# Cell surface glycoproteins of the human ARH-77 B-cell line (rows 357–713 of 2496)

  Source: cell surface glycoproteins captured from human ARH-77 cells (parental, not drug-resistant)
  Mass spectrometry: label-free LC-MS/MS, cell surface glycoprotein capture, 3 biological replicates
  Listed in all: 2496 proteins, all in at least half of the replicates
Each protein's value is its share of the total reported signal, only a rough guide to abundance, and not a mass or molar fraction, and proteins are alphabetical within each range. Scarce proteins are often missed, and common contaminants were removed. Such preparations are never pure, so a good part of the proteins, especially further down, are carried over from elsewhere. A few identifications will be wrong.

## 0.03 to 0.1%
  ADNP [Q9H2P0]
  AFG3L2 [Q9Y4W6]
  AIMP2 [Q13155]
  ANXA6 [P08133]
  ARF1/ARF3 [P84077]
  CCT4 [P50991]
  CD38 [P28907]
  CD82 [P27701]
  CEBPZ [Q03701]
  CFL1 [P23528]
  CNOT1 [A5YKK6]
  DIMT1 [Q9UNQ2]
  EEF1G [P26641]
  ELAVL1 [Q15717]
  EP400 [Q96L91]
  ERLIN2 [O94905]
  HNRNPA1/HNRNPA1L2 [P09651]
  HNRNPF [P52597]
  ITGA5 [P08648]
  MAP2K2 [P36507]
  MT-CO2 [P00403]
  NCL [P19338]
  NDUFA9 [Q16795]
  NUMA1 [Q14980]
  OPA1 [O60313]
  PDS5B [Q9NTI5]
  PLEC [Q15149]
  PRDX1 [Q06830]
  PSMC5 [P62195]
  RBBP4 [Q09028]
  RPL6 [Q02878]
  RPL7L1 [Q6DKI1]
  RPS12 [P25398]
  SAMHD1 [Q9Y3Z3]
  SLC20A1 [Q8WUM9]
  SLC25A11 [Q02978]
  SLC2A5 [P22732]
  SLC7A6 [Q92536]
  SON [P18583]
  SPG7 [Q9UQ90]
  STOM [P27105]
  UPF1 [Q92900]
  XPOT [O43592]
  XRCC5 [P13010]

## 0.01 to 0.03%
  ABCD3 [P28288]
  ABCF2 [Q9UG63]
  ACLY [P53396]
  ACO2 [Q99798]
  ACSL3 [O95573]
  ADAM17 [P78536]
  AHSA1 [O95433]
  AIMP1 [Q12904]
  ALYREF [Q86V81]
  AP2M1 [Q96CW1]
  AP3B1 [O00203]
  ARHGEF1 [Q92888]
  ARL1 [P40616]
  ATAD2 [Q6PL18]
  ATAD3B [Q5T9A4]
  ATP11B [Q9Y2G3]
  ATP5PB [P24539]
  ATP6V0A1 [Q93050]
  ATP7A [Q04656]
  AUP1 [Q9Y679]
  BAZ1B [Q9UIG0]
  BMPR2 [Q13873]
  BTN2A1 [Q7KYR7]
  C16orf54 [Q6UWD8]
  CALR [P27797]
  CALU [O43852]
  CAPN1 [P07384]
  CCAR2 [Q8N163]
  CCDC47 [Q96A33]
  CCT2 [P78371]
  CCT5 [P48643]
  CCT6A [P40227]
  CCT8 [P50990]
  CD109 [Q6YHK3]
  CD276 [Q5ZPR3]
  CD37 [P11049]
  CD46 [P15529]
  CD80 [P33681]
  CD86 [P42081]
  CD99L2 [Q8TCZ2]
  CDH17 [Q12864]
  CEMIP2 [Q9UHN6]
  CHAMP1 [Q96JM3]
  CHD2 [O14647]
  COPB2 [P35606]
  CORO1A [P31146]
  COX4I1 [P13073]
  COX5A [P20674]
  CSE1L [P55060]
  CYC1 [P08574]
  CYFIP2 [Q96F07]
  DCTN1 [Q14203]
  DDOST [P39656]
  DDX18 [Q9NVP1]
  DDX31 [Q9H8H2]
  DDX46 [Q7L014]
  DDX50 [Q9BQ39]
  DDX52 [Q9Y2R4]
  DDX54 [Q8TDD1]
  DHCR7 [Q9UBM7]
  DHX37 [Q8IY37]
  DNAAF5 [Q86Y56]
  DNAJA1 [P31689]
  DNAJB11 [Q9UBS4]
  DNM2 [P50570]
  ECH1 [Q13011]
  ECPAS [Q5VYK3]
  EIF2S3/EIF2S3B [P41091]
  EIF3C/EIF3CL [Q99613]
  EIF3D [O15371]
  EIF3E [P60228]
  EIF3F [O00303]
  EIF3I [Q13347]
  EIF4A3 [P38919]
  EPB41L2 [O43491]
  ERAP1 [Q9NZ08]
  FAM120A [Q9NZB2]
  FANCI [Q9NVI1]
  FARSB [Q9NSD9]
  FCGR2C/FCGR2A [P31995]
  FDFT1 [P37268]
  FFAR2 [O15552]
  FLII [Q13045]
  FLOT2 [Q14254]
  GART [P22102]
  GNAI2 [P04899]
  GNAS [P63092]
  GNL2 [Q13823]
  GNL3 [Q9BVP2]
  GTF3C1 [Q12789]
  GYPC [P04921]
  H1-2 [P16403]
  H2BC14/H2BC15/H2BC9/… [Q99879]
  HAX1 [O00165]
  HCFC1 [P51610]
  HDAC1 [Q13547]
  HLTF [Q14527]
  HNRNPA0 [Q13151]
  HNRNPA3 [P51991]
  HNRNPD [Q14103]
  HNRNPK [P61978]
  HNRNPL [P14866]
  HNRNPR [O43390]
  HNRNPUL1 [Q9BUJ2]
  HNRNPUL2 [Q1KMD3]
  HP1BP3 [Q5SSJ5]
  HSD17B10 [Q99714]
  ICAM5 [Q9UMF0]
  IDH2 [P48735]
  IDH3B [O43837]
  IFI30 [P13284]
  IGF1R [P08069]
  IGSF3 [O75054]
  IKZF3 [Q9UKT9]
  IL21R [Q9HBE5]
  ILF2 [Q12905]
  ILF3 [Q12906]
  INPP5D [Q92835]
  IPO5 [O00410]
  IPO9 [Q96P70]
  LAS1L [Q9Y4W2]
  LDLR [P01130]
  LIG3 [P49916]
  LMAN2 [Q12907]
  LMNA [P02545]
  LMNB1 [P20700]
  LONP1 [P36776]
  LPGAT1 [Q92604]
  LRRC25 [Q8N386]
  MACROH2A1 [O75367]
  MCM2 [P49736]
  MCM3 [P25205]
  MDH2 [P40926]
  MFAP3 [P55082]
  MKI67 [P46013]
  MOXD1 [Q6UVY6]
  MRE11 [P49959]
  MRPS5 [P82675]
  MSH2 [P43246]
  MSH6 [P52701]
  MTA1 [Q13330]
  MTA2 [O94776]
  MTHFD1 [P11586]
  MTHFD1L [Q6UB35]
  MX1 [P20591]
  MYCBP2 [O75592]
  MYL6 [P60660]
  MYO18A [Q92614]
  MYO1F [O00160]
  NAALAD2 [Q9Y3Q0]
  NBAS [A2RRP1]
  NCAM2 [O15394]
  NCAPD2 [Q15021]
  NCAPH [Q15003]
  NDC1 [Q9BTX1]
  NDUFA10 [O95299]
  NDUFS1 [P28331]
  NDUFS2 [O75306]
  NDUFS3 [O75489]
  NEO1 [Q92859]
  NOL9 [Q5SY16]
  NOLC1 [Q14978]
  NOMO1 [Q15155]
  NRXN1 [Q9ULB1]
  NSF [P46459]
  NUCB1 [Q02818]
  NUP107 [P57740]
  NUP133 [Q8WUM0]
  NUP160 [Q12769]
  NUP188 [Q5SRE5]
  NUP214 [P35658]
  NUP98 [P52948]
  PACC1 [Q9H813]
  PAICS [P22234]
  PANX1 [Q96RD7]
  PCBP1 [Q15365]
  PCBP2 [Q15366]
  PCNA [P12004]
  PDCD6IP [Q8WUM4]
  PDIA6 [Q15084]
  PDS5A [Q29RF7]
  PES1 [O00541]
  PFKM [P08237]
  PGAM5 [Q96HS1]
  PILRA [Q9UKJ1]
  POGZ [Q7Z3K3]
  POLD1 [P28340]
  POLR2A [P24928]
  POLR2B [P30876]
  PPIA [P62937]
  PPP1CA [P62136]
  PRPF19 [Q9UMS4]
  PRPF31 [Q8WWY3]
  PRPF40A [O75400]
  PRPS1 [P60891]
  PSMC1 [P62191]
  PSMC2 [P35998]
  PSMC4 [P43686]
  PSMD2 [Q13200]
  PTDSS1 [P48651]
  PTPRJ [Q12913]
  PTPRS [Q13332]
  PYCR1 [P32322]
  PYGB [P11216]
  QARS1 [P47897]
  RAB27A [P51159]
  RAB6A [P20340]
  RAD21 [O60216]
  RALY [Q9UKM9]
  RAP1A/RAP1B/RAP1BL [P62834]
  RARS2 [Q5T160]
  RBM25 [P49756]
  RBM39 [Q14498]
  RFC1 [P35251]
  RFC3 [P40938]
  RFC5 [P40937]
  ROBO1 [Q9Y6N7]
  RPL12 [P30050]
  RPL22 [P35268]
  RPL27 [P61353]
  RPL31 [P62899]
  RPL36A [P83881]
  RPS10 [P46783]
  RPS5 [P46782]
  RPSA [P08865]
  RSL1D1 [O76021]
  RUVBL1 [Q9Y265]
  S1PR4 [O95977]
  SART3 [Q15020]
  SDC1 [P18827]
  SEC16A [O15027]
  SELPLG [Q14242]
  SEMA4D [Q92854]
  SERPINH1 [P50454]
  SHMT2 [P34897]
  SIRPA/SIRPB1 [P78324]
  SIRPG [Q9P1W8]
  SIT1 [Q9Y3P8]
  SLAMF7 [Q9NQ25]
  SLC19A1 [P41440]
  SLC1A3 [P43003]
  SLC25A1 [P53007]
  SLC25A10 [Q9UBX3]
  SLC25A4 [P12235]
  SLC31A1 [O15431]
  SLC39A10 [Q9ULF5]
  SLC44A2 [Q8IWA5]
  SLC4A2 [P04920]
  SMARCA2 [P51531]
  SMARCA4 [P51532]
  SMCHD1 [A6NHR9]
  SNRNP70 [P08621]
  SNRPD1 [P62314]
  SNRPD2 [P62316]
  SPCS3 [P61009]
  SPTLC1 [O15269]
  SRCAP [Q6ZRS2]
  SRRM2 [Q9UQ35]
  SSR4 [P51571]
  STAT3 [P40763]
  STEAP3 [Q658P3]
  STOML2 [Q9UJZ1]
  STT3B [Q8TCJ2]
  SUCLA2 [Q9P2R7]
  SUGP2 [Q8IX01]
  SUPT16H [Q9Y5B9]
  SUPT5H [O00267]
  SURF4 [O15260]
  TAP2 [Q03519]
  TARS1 [P26639]
  TCOF1 [Q13428]
  TESC [Q96BS2]
  TEX10 [Q9NXF1]
  THOC2 [Q8NI27]
  THRAP3 [Q9Y2W1]
  TLN1 [Q9Y490]
  TMC6 [Q7Z403]
  TMC8 [Q8IU68]
  TMEM33 [P57088]
  TMPO [P42166]
  TNFRSF10A [O00220]
  TNFRSF4 [P43489]
  TNPO1 [Q92973]
  TOP2B [Q02880]
  TOP3A [Q13472]
  TRIP13 [Q15645]
  TUBB6 [Q9BUF5]
  TUBG1/TUBG2 [P23258]
  U2AF1/U2AF1L4 [Q01081]
  U2SURP [O15042]
  UBR5 [O95071]
  UMPS [P11172]
  UQCRC1 [P31930]
  URB1 [O60287]
  USP34 [Q70CQ2]
  USP36 [Q9P275]
  USP7 [Q93009]
  USP9X [Q93008]
  UTP11 [Q9Y3A2]
  UTP6 [Q9NYH9]
  VARS1 [P26640]
  VCP [P55072]
  VDAC1 [P21796]
  VDAC3 [Q9Y277]
  VPS13C [Q709C8]
  XPO5 [Q9HAV4]
  XPO7 [Q9UIA9]
  XRCC6 [P12956]
  YWHAE [P62258]
  ZC3HAV1 [Q7Z2W4]
  ZNF326 [Q5BKZ1]
  ZNF512 [Q96ME7]
  ZW10 [O43264]